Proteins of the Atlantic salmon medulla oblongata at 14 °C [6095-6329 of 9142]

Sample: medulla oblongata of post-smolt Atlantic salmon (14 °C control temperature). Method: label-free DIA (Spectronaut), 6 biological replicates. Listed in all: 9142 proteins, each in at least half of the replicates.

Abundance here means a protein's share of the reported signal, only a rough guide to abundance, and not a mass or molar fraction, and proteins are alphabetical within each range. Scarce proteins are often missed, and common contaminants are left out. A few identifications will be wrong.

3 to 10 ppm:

| Gene | Protein name |
| --- | --- |
| arhgap18 | Rho GTPase-activating protein 18 isoform X1 |
| ARL8B | ADP-ribosylation factor-like protein 8B |
| armc8 | Armadillo repeat-containing protein 8 |
| ARMET | ARMET |
| asb1 | Ankyrin repeat and SOCS box protein 1 |
| astn1 | Astrotactin-1 isoform X1 |
| BRK1 | Probable protein BRICK1 |
| camsap2 | Calmodulin-regulated spectrin-associated protein 2 isoform X1 |
| ciao1a | Probable cytosolic iron-sulfur protein assembly protein ciao1-A |
| cnot2 | CCR4-NOT transcription complex subunit 2 isoform X1 |
| cpne2 | Copine-2 isoform X1 |
| DAPK3 | Death-associated protein kinase 3 |
| DNJB6 | DnaJ homolog subfamily B member 6 |
| eps8l2 | Epidermal growth factor receptor kinase substrate 8-like protein 2 |
| ERH | Enhancer of rudimentary homolog |
| EXOC8 | Exocyst complex component 8 |
| fus | RNA-binding protein FUS isoform X1 |
| ggct | gamma-glutamylcyclotransferase |
| glmn | Glomulin isoform X1 |
| golga2 | Golgin subfamily A member 2 isoform X1 |
| gpn2 | GPN-loop GTPase 2 |
| grid2 | Glutamate receptor |
| habp2 | Hyaluronan-binding protein 2 isoform X1 |
| hacl1 | 2-hydroxyacyl-CoA lyase 1 |
| hnrll | Heterogeneous nuclear ribonucleoprotein L-like isoform X1 |
| ica69 | Islet cell autoantigen 1 isoform X2 |
| ITPA | Inosine triphosphate pyrophosphatase |
| jam3 | Junctional adhesion molecule C isoform X1 |
| KAD6 | Adenylate kinase isoenzyme 6 |
| LGMN | Legumain |
| LOC100380732 | GRB2-associated-binding protein 1 isoform X1 |
| LOC106560430 | Non-specific lipid-transfer protein-like |
| LOC106560815 | C-factor-like isoform X1 |
| LOC106560827 | Ran-binding protein 10-like isoform X1 |
| LOC106561011 | Ferritin |
| LOC106561286 | non-specific serine/threonine protein kinase |
| LOC106561621 | Spermatid perinuclear RNA-binding protein |
| LOC106561754 | Eukaryotic translation initiation factor 3 subunit J |
| LOC106562058 | Mitotic spindle-associated MMXD complex subunit MIP18-like |
| LOC106562100 | Ubiquitin carboxyl-terminal hydrolase 47 |
| LOC106562409 | Sorting nexin-1-like isoform X1 |
| LOC106562526 | Lactadherin-like isoform X1 |
| LOC106563155 | GPN-loop GTPase 3 |
| LOC106563234 | General transcription factor 3C polypeptide 4-like |
| LOC106563477 | Adenylosuccinate synthetase |
| LOC106563530 | Anoctamin |
| LOC106564680 | Uncharacterized protein C16orf45 homolog isoform X1 |
| LOC106564911 | E2/E3 hybrid ubiquitin-protein ligase UBE2O-like isoform X1 |
| LOC106565009 | Calpain-2 catalytic subunit-like |
| LOC106565215 | phosphatidate phosphatase |
| LOC106565273 | Ral GTPase-activating protein subunit beta-like isoform X1 |
| LOC106565594 | Sodium channel protein |
| LOC106566469 | Minor histocompatibility antigen H13-like isoform X1 |
| LOC106566622 | Cysteine-rich with EGF-like domain protein 1 |
| LOC106566941 | Mitochondrial carrier homolog 1-like isoform X1 |
| LOC106566983 | mitogen-activated protein kinase |
| LOC106568715 | Low-density lipoprotein receptor-related protein 8-like isoform X1 |
| LOC106568736 | Formin-binding protein 1-like isoform X1 |
| LOC106568870 | 5'-3' exoribonuclease 1 |
| LOC106569193 | Rho GTPase-activating protein 21-like isoform X1 |
| LOC106569521 | Semaphorin-4E-like |
| LOC106570014 | Adenylate kinase 2, mitochondrial |
| LOC106570204 | Hepatoma-derived growth factor-like |
| LOC106570380 | Succinate dehydrogenase [ubiquinone] flavoprotein subunit, mitochondrial |
| LOC106570401 | non-specific protein-tyrosine kinase |
| LOC106570686 | SH3 domain-binding protein 5 |
| LOC106570689 | MARCKS-related protein-like |
| LOC106570936 | Golgi phosphoprotein 3-like |
| LOC106571253 | Apical junction component 1 homolog |
| LOC106571378 | Protein FAM184A-like isoform X1 |
| LOC106571498 | Disheveled-associated activator of morphogenesis 1-like isoform X1 |
| LOC106571556 | 1-phosphatidylinositol 4,5-bisphosphate phosphodiesterase |
| LOC106571568 | Ena/VASP-like protein isoform X1 |
| LOC106571656 | Peptidyl-glycine alpha-amidating monooxygenase B-like |
| LOC106571805 | Long-chain fatty acid transport protein 6-like isoform X1 |
| LOC106571845 | Metabotropic glutamate receptor 7-like isoform X1 |
| LOC106572219 | Coiled-coil domain-containing protein 22 |
| LOC106573518 | Maestro heat-like repeat-containing protein family member 1 |
| LOC106573822 | Zinc finger RNA-binding protein-like isoform X1 |
| LOC106574072 | Syntaxin-6-like isoform X1 |
| LOC106574258 | Chloride channel protein |
| LOC106574279 | Double-stranded RNA-specific editase 1-like isoform X1 |
| LOC106574433 | Inactive dipeptidyl peptidase 10-like isoform X1 |
| LOC106574475 | ELAV-like protein |
| LOC106574616 | 28S ribosomal protein S9, mitochondrial-like |
| LOC106574897 | Phosphorylase b kinase regulatory subunit |
| LOC106575187 | CLIP-associating protein 1-like isoform X1 |
| LOC106575295 | Anion exchange protein |
| LOC106575641 | Histone deacetylase |
| LOC106575786 | Ubiquitin-like-conjugating enzyme ATG3 |
| LOC106576017 | ATP-dependent DNA helicase |
| LOC106576676 | Beta-2-microglobulin |
| LOC106576815 | Rab11 family-interacting protein 2-like |
| LOC106576929 | Voltage-dependent calcium channel gamma-4 subunit-like |
| LOC106577310 | Protein FAM196A-like isoform X1 |
| LOC106577401 | Transcription factor A, mitochondrial-like |
| LOC106577530 | RNA-binding protein 4.1-like isoform X1 |
| LOC106577895 | Neurosecretory protein VGF-like |
| LOC106577924 | CD99 antigen-like protein 2 |
| LOC106578614 | DnaJ homolog subfamily B member 6-like isoform X1 |
| LOC106578992 | procollagen-proline 4-dioxygenase |
| LOC106579217 | H1 histone family, member 0 like 1 |
| LOC106579513 | Cyclin-dependent kinase 8 |
| LOC106580455 | ATPase family AAA domain-containing protein 1-A-like |
| LOC106580752 | CAP-Gly domain-containing linker protein 3-like isoform X1 |
| LOC106581002 | Complement C4-B-like |
| LOC106581183 | Autophagy protein 5 |
| LOC106581509 | T-lymphoma invasion and metastasis-inducing protein 1-like |
| LOC106581954 | UDP-glucuronosyltransferase-like |
| LOC106582009 | Raftlin-like isoform X1 |
| LOC106582237 | Interferon-induced guanylate-binding protein 1-like isoform X1 |
| LOC106582296 | GDP-fucose protein O-fucosyltransferase 2 |
| LOC106582367 | DnaJ homolog subfamily B member 11-like |
| LOC106582757 | CaM kinase-like vesicle-associated protein |
| LOC106582832 | SLIT-ROBO Rho GTPase-activating protein 2-like isoform X1 |
| LOC106583016 | Signal peptidase complex subunit 1 |
| LOC106583103 | Rootletin-like isoform X1 |
| LOC106583168 | Anion exchange protein |
| LOC106583342 | LETM1 domain-containing protein 1-like isoform X1 |
| LOC106583750 | RNA-binding protein 15B |
| LOC106583779 | Phosphatidate cytidylyltransferase, mitochondrial |
| LOC106583900 | SH2B adapter protein 1-like |
| LOC106584033 | Adenylate kinase 4, mitochondrial |
| LOC106584374 | Long-chain-fatty-acid--CoA ligase ACSBG2-like isoform X1 |
| LOC106584389 | Alpha/beta hydrolase domain-containing protein 17A-like isoform X1 |
| LOC106584746 | Aromatase isoform X1 |
| LOC106584899 | DNA-directed RNA polymerase III subunit RPC6 |
| LOC106585048 | Septin |
| LOC106585139 | Rab-like protein 6 isoform X1 |
| LOC106585510 | Splicing factor 3A subunit 1-like isoform X1 |
| LOC106586923 | Receptor-type tyrosine-protein phosphatase-like N |
| LOC106587230 | SH2 domain-containing adapter protein F-like isoform X1 |
| LOC106588060 | Golgi apparatus protein 1 |
| LOC106588434 | Protein FAM131B-like isoform X1 |
| LOC106588461 | Microtubule-actin cross-linking factor 1-like isoform X1 |
| LOC106588568 | Lanosterol 14-alpha demethylase isoform X1 |
| LOC106588616 | Membrane progestin receptor alpha-B-like isoform X1 |
| LOC106588714 | Adseverin-like |
| LOC106588976 | Alpha-catulin-like isoform X1 |
| LOC106589364 | Glutamate receptor |
| LOC106589453 | Lethal(2) giant larvae protein homolog 2-like |
| LOC106590179 | Protein scribble homolog isoform X1 |
| LOC106590445 | Wiskott-Aldrich syndrome protein family member |
| LOC106590633 | Alpha-mannosidase |
| LOC106591141 | EH domain-binding protein 1-like |
| LOC106591425 | Serine hydroxymethyltransferase |
| LOC106592024 | Ras GTPase-activating protein 3-like |
| LOC106592246 | Acyl-coenzyme A thioesterase THEM4-like isoform X1 |
| LOC106592595 | OCIA domain-containing protein 1 |
| LOC106593344 | Microtubule-associated tumor suppressor candidate 2-like |
| LOC106593516 | Dysferlin-like |
| LOC106593802 | Epidermal growth factor receptor kinase substrate 8-like |
| LOC106599100 | Nucleoprotein TPR |
| LOC106599337 | Disks large-associated protein 1-like isoform X1 |
| LOC106600914 | Manganese-transporting ATPase 13A1-like |
| LOC106601508 | SH3 and multiple ankyrin repeat domains protein 1-like |
| LOC106601855 | RNA-binding protein with serine-rich domain 1-like isoform X2 |
| LOC106602305 | PC4 and SFRS1-interacting protein-like |
| LOC106602863 | ATP-binding cassette sub-family G member 4-like |
| LOC106602883 | Ubiquitin-associated and SH3 domain-containing protein B-like isoform X1 |
| LOC106603132 | Zinc finger protein-like 1 |
| LOC106603736 | Hepatocyte cell adhesion molecule-like |
| LOC106603798 | Vasodilator-stimulated phosphoprotein-like isoform X1 |
| LOC106604312 | Ankyrin repeat and KH domain-containing protein 1-like |
| LOC106604746 | Rho guanine nucleotide exchange factor 6-like isoform X1 |
| LOC106604767 | Diacylglycerol kinase |
| LOC106604847 | Insulin-degrading enzyme-like isoform X2 |
| LOC106604855 | Fructose-bisphosphate aldolase |
| LOC106605409 | DnaJ homolog subfamily C member 27 isoform X1 |
| LOC106605491 | Activating signal cointegrator 1 complex subunit 3-like |
| LOC106606767 | Uncharacterized protein LOC106606767 |
| LOC106607264 | C-type mannose receptor 2-like |
| LOC106607493 | Ubiquitin-conjugating enzyme E2 Z-like |
| LOC106607566 | Pumilio homolog 2-like isoform X1 |
| LOC106607800 | Uncharacterized protein C1orf198 homolog |
| LOC106607995 | Metabotropic glutamate receptor 1-like isoform X1 |
| LOC106608030 | Golgi resident protein GCP60-like isoform X1 |
| LOC106608146 | Kelch repeat and BTB domain-containing protein 11-like |
| LOC106608345 | L-threonine 3-dehydrogenase, mitochondrial-like |
| LOC106608384 | Transmembrane protein 214-like isoform X1 |
| LOC106608850 | Apoptotic chromatin condensation inducer in the nucleus-like isoform X1 |
| LOC106608945 | Probable N-acetyltransferase 16 |
| LOC106609143 | Ragulator complex protein LAMTOR4 |
| LOC106609173 | DENN domain-containing protein 11 |
| LOC106609530 | Periodic tryptophan protein 1 homolog |
| LOC106609562 | Cytoskeleton-associated protein 4-like |
| LOC106610670 | Protein quaking-A-like isoform X1 |
| LOC106610781 | Kelch repeat and BTB domain-containing protein 11-like |
| LOC106610942 | Transmembrane protein KIAA1109 homolog isoform X1 |
| LOC106611536 | Protein farnesyltransferase/geranylgeranyltransferase type-1 subunit alpha-like |
| LOC106612280 | Shootin-1 |
| LOC106612392 | Striatin-4-like isoform X1 |
| LOC106612620 | serine--tRNA ligase |
| LOC106613117 | 26S proteasome non-ATPase regulatory subunit 2 |
| LOC106613681 | Calcium homeostasis endoplasmic reticulum protein-like isoform X1 |
| LSM2 | U6 snRNA-associated Sm-like protein LSm2 |
| mrpl38 | 39S ribosomal protein L38, mitochondrial |
| msi1 | RNA-binding protein Musashi homolog 1 isoform X1 |
| mx2 | Mx1 protein |
| NU107 | Nuclear pore complex protein |
| PCNP | PEST proteolytic signal-containing nuclear protein |
| PDCL3 | Phosducin-like 3-1 |
| pex3 | Peroxisomal assembly protein PEX3 |
| pon2 | Paraoxonase |
| pp12c | Protein phosphatase 1 regulatory subunit |
| PRP31 | U4/U6 small nuclear ribonucleoprotein Prp31 |
| ptcd3 | pentatricopeptide repeat domain-containing protein 3, mitochondrial |
| rbm25 | RNA-binding protein 25 isoform X1 |
| rig | 40S ribosomal protein S15 |
| RM41 | 39S ribosomal protein L41, mitochondrial |
| rpl18a | Large ribosomal subunit protein eL20 |
| rpl27a | 60S ribosomal protein L27a |
| saraf | Store-operated calcium entry-associated regulatory factor |
| scn4a | Sodium channel protein |
| sec16a | Protein transport protein sec16 |
| SENP8 | Sentrin-specific protease 8 |
| sept8 | Septin |
| sgce | Epsilon-sarcoglycan isoform X1 |
| slk | non-specific serine/threonine protein kinase |
| snx30 | Sorting nexin-30 isoform X1 |
| snx7 | Sorting nexin-7 isoform X1 |
| srsf7 | Serine/arginine-rich splicing factor 7 isoform X1 |
| sugt1 | Protein SGT1 homolog isoform X1 |
| syk | Tyrosine-protein kinase |
| tbc1d5 | TBC1 domain family member 5 isoform X1 |
| tbce | Tubulin-specific chaperone E |
| THTPA | Thiamine-triphosphatase |
| TMEDA | Transmembrane emp24 domain-containing protein 10 |
| trabd | TraB domain-containing protein isoform X1 |
| trove2 | 60 kDa SS-A/Ro ribonucleoprotein |
| ube2r2 | Ubiquitin-conjugating enzyme E2 R2 isoform X1 |
| vrk3 | Serine/threonine-protein kinase VRK3 isoform X1 |
| wdr55 | WD repeat-containing protein 55 isoform X1 |
| wdr7 | WD repeat-containing protein 7 |
| ZADH1 | Prostaglandin reductase 2 |